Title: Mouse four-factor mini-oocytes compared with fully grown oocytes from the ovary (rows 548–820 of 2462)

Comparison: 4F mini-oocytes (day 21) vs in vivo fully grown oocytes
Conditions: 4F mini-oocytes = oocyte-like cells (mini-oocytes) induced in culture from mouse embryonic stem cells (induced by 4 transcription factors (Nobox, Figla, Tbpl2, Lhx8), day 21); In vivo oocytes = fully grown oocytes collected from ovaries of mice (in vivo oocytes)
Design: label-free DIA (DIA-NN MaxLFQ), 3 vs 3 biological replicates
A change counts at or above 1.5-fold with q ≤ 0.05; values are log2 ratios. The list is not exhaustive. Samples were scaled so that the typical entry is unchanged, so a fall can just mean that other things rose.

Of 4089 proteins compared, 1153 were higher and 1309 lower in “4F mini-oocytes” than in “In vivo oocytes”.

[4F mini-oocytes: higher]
Dock11 [A2AF47] | +2.1, 3/3 agree
Lpin3 [Q99PI4] | +2.1, 3/3 agree
Upf3b [Q3ULL6] | +2.1, 3/3 agree
Dhx57 [Q6P5D3] | +2.1, 3/3 agree
Ddx51 [Q6P9R1] | +2.1, 3/3 agree
Prkar2b [P31324] | +2.1, 3/3 agree
Exosc7 [Q9D0M0] | +2.0, 3/3 agree
Mre11 [Q61216] | +2.0, 3/3 agree
Diaph3 [Q9Z207] | +2.0, 3/3 agree
Deptor [Q570Y9] | +2.0, 3/3 agree
Pgm3 [Q9CYR6] | +2.0, 3/3 agree
Ccdc126 [Q8BIS8] | +2.0, 3/3 agree
Acsf3 [Q3URE1] | +2.0, 3/3 agree
Mios [Q8VE19] | +2.0, 3/3 agree
Cbx1 [P83917] | +2.0, 3/3 agree
Bax [A0A1B0GS13] | +2.0, 3/3 agree
As3mt [Q91WU5] | +2.0, 3/3 agree
FAM120A [Q6A0A9] | +2.0, 3/3 agree
Smarcc1 [P97496] | +2.0, 3/3 agree
Gm20521 [D3Z5F7] | +2.0, 3/3 agree
Rufy2 [Q8R4C2] | +2.0, 3/3 agree
Gba2 [Q69ZF3] | +2.0, 3/3 agree
Cpox [P36552] | +2.0, 3/3 agree
Smarcb1 [Q9Z0H3] | +2.0, 3/3 agree
Hnrnpf [Q9Z2X1] | +2.0, 3/3 agree
Dr1 [Q91WV0] | +2.0, 3/3 agree
Vrtn [Q3SYK4] | +2.0, 3/3 agree
Hs1bp3 [Q3TC93] | +2.0, 3/3 agree
Asns [Q61024] | +2.0, 3/3 agree
Gdi1 [P50396] | +2.0, 3/3 agree
Prpf6 [Q91YR7] | +2.0, 3/3 agree
Arvcf [P98203] | +2.0, 3/3 agree
Cnpy2 [Q9QXT0] | +2.0, 3/3 agree
Mrpl49 [Q9CQ40] | +2.0, 3/3 agree
Nbn [Q9R207] | +2.0, 3/3 agree
Plcg1 [Q62077] | +2.0, 3/3 agree
Chd4 [Q6PDQ2] | +2.0, 3/3 agree
Dhx40 [Q6PE54] | +2.0, 3/3 agree
Thrap3 [Q569Z6] | +2.0, 3/3 agree
Pctp [P53808] | +2.0, 3/3 agree
Ccdc127 [Q3TC33] | +2.0, 3/3 agree
Ythdf2 [Q91YT7] | +2.0, 3/3 agree
Srpk2 [O54781] | +2.0, 3/3 agree
Sec61a1 [P61620] | +2.0, 3/3 agree
Zbtb10 [E9Q8X5] | +1.9, 3/3 agree
Oplah [Q8K010] | +1.9, 3/3 agree
Snx6 [Q6P8X1] | +1.9, 3/3 agree
4833439L19Rik [D3Z1F7] | +1.9, 3/3 agree
Pyroxd1 [Q3TMV7] | +1.9, 3/3 agree
Parp1 [Q921K2] | +1.9, 3/3 agree
Pdcd4 [Q61823] | +1.9, 3/3 agree
Nek7 [Q9ES74] | +1.9, 3/3 agree
Ppm1g [Q61074] | +1.9, 3/3 agree
Polr2b [Q8CFI7] | +1.9, 3/3 agree
Cherp [Q8CGZ0] | +1.9, 3/3 agree
Lmnb2 [P21619] | +1.9, 3/3 agree
Ptgfrn [Q9WV91] | +1.9, 3/3 agree
Ncbp1 [Q3UYV9] | +1.9, 3/3 agree
Optn [Q8K3K8] | +1.9, 3/3 agree
Impdh1 [F7DEU6] | +1.9, 3/3 agree
Ugcg [O88693] | +1.9, 3/3 agree
Tbck [Q8BM85] | +1.9, 3/3 agree
Luc7l2 [Q7TNC4] | +1.9, 3/3 agree
Cstf3 [Q99LI7] | +1.9, 3/3 agree
Prpf4 [Q9DAW6] | +1.9, 3/3 agree
Kras [P32883] | +1.9, 3/3 agree
Ranbp9 [P69566] | +1.9, 3/3 agree
Nsun2 [Q1HFZ0] | +1.8, 3/3 agree
Glcci1 [Q8K3I9] | +1.8, 3/3 agree
Ash2l [Q91X20] | +1.8, 3/3 agree
Prodh [Q9WU79] | +1.8, 3/3 agree
Nsdhl [Q9R1J0] | +1.8, 3/3 agree
Ptpn6 [P29351] | +1.8, 3/3 agree
Bckdhb [Q6P3A8] | +1.8, 3/3 agree
Ncoa1 [P70365] | +1.8, 3/3 agree
Scyl1 [Q9EQC5] | +1.8, 3/3 agree
Apbb2 [Q9DBR4] | +1.8, 3/3 agree
Xab2 [Q9DCD2] | +1.8, 3/3 agree
Afg2b [A0A7N9VSG0] | +1.8, 3/3 agree
Maoa [Q64133] | +1.8, 3/3 agree
Rfc2 [Q9WUK4] | +1.8, 3/3 agree
Smarca4 [Q3TKT4] | +1.8, 3/3 agree
Sts [P50427] | +1.8, 3/3 agree
Rpl23 [P62830] | +1.8, 3/3 agree
Dap3 [Q9ER88] | +1.8, 3/3 agree
Sorl1 [O88307] | +1.8, 3/3 agree
Enah [E9QKR1] | +1.8, 3/3 agree
Ralbp1 [Q62172] | +1.8, 3/3 agree
Gripap1 [Q8VD04] | +1.8, 3/3 agree
Ric8a [Q3TIR3] | +1.8, 3/3 agree
Vps53 [Q8CCB4] | +1.8, 3/3 agree
Mcrs1 [Q99L90] | +1.8, 3/3 agree
Klhl11 [Q8CE33] | +1.8, 3/3 agree
Nat10 [Q8K224] | +1.8, 3/3 agree
Gcc1 [Q9D4H2] | +1.8, 3/3 agree
Hgs [Q99LI8] | +1.8, 3/3 agree
Tep1 [P97499] | +1.8, 3/3 agree
Rad50 [P70388] | +1.8, 3/3 agree
Lin7b [O88951] | +1.8, 3/3 agree
Tcirg1 [Q9JHF5] | +1.8, 3/3 agree
Rpl3 [P27659] | +1.8, 3/3 agree
Ptcd3 [Q14C51] | +1.8, 3/3 agree
Zc3h15 [Q3TIV5] | +1.8, 3/3 agree
Ilf3 [Q9Z1X4] | +1.8, 3/3 agree
Numa1 [E9Q7G0] | +1.8, 3/3 agree
Golm2 [Q6P2L7] | +1.8, 3/3 agree
Upf2 [A2AT37] | +1.8, 3/3 agree
Elavl1 [P70372] | +1.8, 3/3 agree
Uevld [Q3U1V6] | +1.8, 3/3 agree
Mttp [O08601] | +1.8, 3/3 agree
Spryd4 [Q91WK1] | +1.8, 3/3 agree
Asap2 [Q7SIG6] | +1.8, 3/3 agree
Lmnb1 [P14733] | +1.8, 3/3 agree
Nup210 [Q9QY81] | +1.8, 3/3 agree
Eif2a [Q8BJW6] | +1.8, 3/3 agree
Mrps9 [Q9D7N3] | +1.8, 3/3 agree
Fus [P56959] | +1.7, 3/3 agree
Tbc1d22b [Q80VE5] | +1.7, 3/3 agree
Hibch [Q8QZS1] | +1.7, 3/3 agree
Tcea1 [P10711] | +1.7, 3/3 agree
Tmpo [Q61029] | +1.7, 3/3 agree
Ptprj [Q64455] | +1.7, 3/3 agree
Hnrnpr [Q8VHM5] | +1.7, 3/3 agree
Srsf9 [Q9D0B0] | +1.7, 3/3 agree
Tbl3 [Q8C4J7] | +1.7, 3/3 agree
Tdrd5 [Q5VCS6] | +1.7, 3/3 agree
Dhx16 [G3X8X0] | +1.7, 3/3 agree
Wdr62 [Q3U3T8] | +1.7, 3/3 agree
Ppm1h [Q3UYC0] | +1.7, 3/3 agree
Scrn3 [Q3TMH2] | +1.7, 3/3 agree
Rfc1 [P35601] | +1.7, 3/3 agree
Gtf2f2 [Q8R0A0] | +1.7, 3/3 agree
Rbm26 [Q6NZN0] | +1.7, 3/3 agree
Srcap [A0A087WNL7] | +1.7, 3/3 agree
Sfn [O70456] | +1.7, 3/3 agree
Jakmip1 [Q8BVL9] | +1.7, 3/3 agree
Abi2 [P62484] | +1.7, 3/3 agree

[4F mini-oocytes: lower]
Rap2b [P61226] | -2.3, 3/3 agree
Mprip [Q5SWZ5] | -2.2, 3/3 agree
Tcl1b2 [P56841] | -2.2, 3/3 agree
Carhsp1 [Q9CR86] | -2.2, 3/3 agree
Fxr2 [A0A991EKZ2] | -2.2, 3/3 agree
Bcap29 [Q61334] | -2.2, 2/2 agree
Clip2 [Q9Z0H8] | -2.2, 3/3 agree
Psma4 [Q9R1P0] | -2.2, 3/3 agree
Aftph [Q80WT5] | -2.2, 3/3 agree
Ern1 [Q9EQY0] | -2.2, 3/3 agree
Anxa7 [Q07076] | -2.2, 3/3 agree
Bag6 [Q9Z1R2] | -2.2, 3/3 agree
Nup88 [Q8CEC0] | -2.2, 3/3 agree
Dennd3 [A2RT67] | -2.2, 2/2 agree
Slc7a6os [Q7TPE5] | -2.2, 3/3 agree
Dnajc9 [Q91WN1] | -2.2, 3/3 agree
Brme1 [Q6DIA7] | -2.2, 2/2 agree
Rims2 [Q9EQZ7] | -2.2, 3/3 agree
Atp5me [Q06185] | -2.2, 3/3 agree
Tpd52l2 [Q9CYZ2] | -2.2, 3/3 agree
Cstb [Q62426] | -2.1, 3/3 agree
Nlrp5 [Q9R1M5] | -2.1, 3/3 agree
Hsf1 [P38532] | -2.1, 3/3 agree
Srprb [P47758] | -2.1, 3/3 agree
Tacc3 [Q9JJ11] | -2.1, 3/3 agree
Pank2 [Q7M753] | -2.1, 3/3 agree
Otulin [Q3UCV8] | -2.1, 3/3 agree
Fhod3 [Q76LL6] | -2.1, 3/3 agree
Sdf2l1 [Q9ESP1] | -2.1, 3/3 agree
Ndufb10 [Q9DCS9] | -2.1, 3/3 agree
Prkag1 [O54950] | -2.1, 3/3 agree
Bscl2 [Q9Z2E9] | -2.1, 3/3 agree
Ago3 [Q8CJF9] | -2.1, 3/3 agree
Rab31 [Q921E2] | -2.1, 2/2 agree
Ergic3 [Q9CQE7] | -2.1, 3/3 agree
Rhpn2 [Q8BWR8] | -2.1, 3/3 agree
Cdc123 [Q8CII2] | -2.1, 3/3 agree
Wee2 [Q66JT0] | -2.1, 3/3 agree
Uchl1 [Q9R0P9] | -2.1, 3/3 agree
Degs1 [O09005] | -2.1, 3/3 agree
Psmd4 [O35226] | -2.1, 3/3 agree
Diaph1 [O08808] | -2.1, 3/3 agree
Glo1 [Q9CPU0] | -2.0, 3/3 agree
Paox [Q8C0L6] | -2.0, 3/3 agree
Tigar [Q8BZA9] | -2.0, 3/3 agree
Nlrp14 [Q6B966] | -2.0, 3/3 agree
Erp29 [P57759] | -2.0, 3/3 agree
Slc12a9 [Q99MR3] | -2.0, 3/3 agree
Eif2ak4 [A2AUM1] | -2.0, 3/3 agree
Abraxas2 [Q3TCJ1] | -2.0, 3/3 agree
Vapa [Q9WV55] | -2.0, 3/3 agree
Lman2 [Q9DBH5] | -2.0, 3/3 agree
Nudt9 [Q8BVU5] | -2.0, 3/3 agree
Polr2j [O08740] | -2.0, 3/3 agree
Wdr1 [O88342] | -2.0, 3/3 agree
Gtf2b [P62915] | -2.0, 3/3 agree
Txnl1 [Q8CDN6] | -2.0, 3/3 agree
Orc5 [Q9WUV0] | -2.0, 3/3 agree
Kctd3 [Q8BFX3] | -2.0, 3/3 agree
Snx12 [O70493] | -2.0, 3/3 agree
Edrf1 [Q6GQV7] | -2.0, 3/3 agree
Rdh12 [D3YY80] | -2.0, 3/3 agree
Tex19.2 [Q9D5S1] | -2.0, 3/3 agree
Hm13 [Q9D8V0] | -2.0, 3/3 agree
Tpm4 [Q6IRU2] | -2.0, 3/3 agree
Atp6ap1 [Q9R1Q9] | -2.0, 3/3 agree
Aco1 [P28271] | -2.0, 3/3 agree
Ahsa1 [Q8BK64] | -2.0, 3/3 agree
Ddb1 [Q3U1J4] | -2.0, 3/3 agree
Ldhd [Q7TNG8] | -2.0, 3/3 agree
Madd [Q80U28] | -2.0, 3/3 agree
Ptpn13 [Q64512] | -2.0, 2/2 agree
Dhdds [Q99KU1] | -2.0, 3/3 agree
Calb1 [P12658] | -2.0, 3/3 agree
Rnf114 [Q9ET26] | -1.9, 3/3 agree
Ano6 [A0A2I3BPX3] | -1.9, 3/3 agree
Slc25a4 [P48962] | -1.9, 3/3 agree
Ttyh3 [Q6P5F7] | -1.9, 3/3 agree
Mff [Q6PCP5] | -1.9, 3/3 agree
Spag1 [Q80ZX8] | -1.9, 3/3 agree
Slc15a4 [Q91W98] | -1.9, 3/3 agree
St3gal5 [O88829] | -1.9, 2/2 agree
Psma3 [O70435] | -1.9, 3/3 agree
Rsc1a1 [Q9ER99] | -1.9, 3/3 agree
Klhdc2 [Q4G5Y1] | -1.9, 3/3 agree
Tubb4b [P68372] | -1.9, 3/3 agree
Pdia3 [P27773] | -1.9, 3/3 agree
Ptgis [O35074] | -1.9, 3/3 agree
Prxl2a [Q9CYH2] | -1.9, 3/3 agree
Vma22 [Q8VE99] | -1.9, 3/3 agree
Iap [P03975] | -1.9, 3/3 agree
Rbm24 [D3Z4I3] | -1.9, 3/3 agree
Tanc2 [A2A690] | -1.9, 2/2 agree
Polr3k [Q9CQZ7] | -1.9, 3/3 agree
Myo1e [E9Q634] | -1.9, 3/3 agree
Ubash3b [Q8BGG7] | -1.9, 3/3 agree
Stk10 [O55098] | -1.9, 3/3 agree
Ldhb [P16125] | -1.9, 3/3 agree
Eef2k [O08796] | -1.9, 3/3 agree
Ipo9 [Q91YE6] | -1.9, 3/3 agree
Sugt1 [Q9CX34] | -1.9, 3/3 agree
Scp2 [P32020] | -1.9, 3/3 agree
Rab4a [P56371] | -1.9, 3/3 agree
Nxn [P97346] | -1.9, 3/3 agree
Rnf181 [Q9CY62] | -1.9, 2/2 agree
Mapkap1 [Q8BKH7] | -1.9, 3/3 agree
H1.8 [Q8VIK3] | -1.9, 3/3 agree
Lamtor2 [Q9JHS3] | -1.8, 3/3 agree
Echdc3 [Q9D7J9] | -1.8, 3/3 agree
Acadsb [Q9DBL1] | -1.8, 3/3 agree
Dnaja4 [Q9JMC3] | -1.8, 3/3 agree
Klhl8 [P59280] | -1.8, 3/3 agree
Paat [Q9D2Q3] | -1.8, 3/3 agree
Csnk1g1 [Q8BTH8] | -1.8, 3/3 agree
Ddx19a [Q61655] | -1.8, 3/3 agree
Chek1 [O35280] | -1.8, 3/3 agree
Usp46 [P62069] | -1.8, 3/3 agree
Map1b [P14873] | -1.8, 3/3 agree
Slc11a2 [P49282] | -1.8, 3/3 agree
Rpl18a [P62717] | -1.8, 3/3 agree
Pkn2 [Q8BWW9] | -1.8, 3/3 agree
Pycr3 [Q9DCC4] | -1.8, 3/3 agree
Dnajb1 [Q9QYJ3] | -1.8, 3/3 agree
Vdac3 [Q60931] | -1.8, 3/3 agree
Ilrun [Q3TT38] | -1.8, 3/3 agree
Mlf2 [Q99KX1] | -1.8, 3/3 agree
Arhgap1 [A2AH25] | -1.8, 3/3 agree
Atp13a2 [E9PYX5] | -1.8, 3/3 agree
Ifit1bl2 [Q3U687] | -1.8, 3/3 agree
Wdr20 [Q3UWE6] | -1.8, 3/3 agree
Slc25a31 [Q3V132] | -1.8, 3/3 agree
Osbpl8 [B9EJ86] | -1.8, 3/3 agree
Natd1 [Q9DBW3] | -1.8, 3/3 agree
Cops3 [O88543] | -1.8, 3/3 agree
Fam234a [Q8C0Z1] | -1.8, 3/3 agree
Rab14 [Q91V41] | -1.8, 3/3 agree